A0A804Q2W1 14-3-3 domain-containing protein in Zea mays

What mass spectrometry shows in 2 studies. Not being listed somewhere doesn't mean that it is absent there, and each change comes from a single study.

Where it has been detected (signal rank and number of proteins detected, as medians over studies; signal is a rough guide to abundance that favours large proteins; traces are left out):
• leaf; rank 420 of 1400 (2 studies, 380 to 460)

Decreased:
• leaves of popcorn inbred line P2 (high nitrogen use efficiency) at V6 stage; low nitrogen (10% N) vs high nitrogen (100% N): 1.8-fold (n=3)
• leaves of popcorn maize seedlings of the osmotic-tolerant inbred line 1824-2; PEG osmotic stress vs control in tolerant line: 1.7-fold (n=3)
• leaves of popcorn maize seedlings of the osmotic-sensitive inbred line 1877-3; PEG osmotic stress vs control in sensitive line: quantified only in Sensitive control (n=3)